LOC100037452 (Pyruvate kinase) in Glycine max

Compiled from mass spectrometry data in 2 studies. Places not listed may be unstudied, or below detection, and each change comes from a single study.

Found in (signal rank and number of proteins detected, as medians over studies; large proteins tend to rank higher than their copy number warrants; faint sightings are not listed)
• leaf	rank 1700 of 7200 (1 study)
• root	rank 3400 of 5500 (1 study)

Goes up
• flooding (2 days) vs non-flooded, in wild type [roots including hypocotyl of 4-day-old soybean seedlings, cultivar Enrei]: 1.9-fold (n=3)
• flooding (2 days) vs non-flooded, in mutant line [roots including hypocotyl of 4-day-old soybean seedlings, flooding-tolerant mutant line]: 1.8-fold (n=3)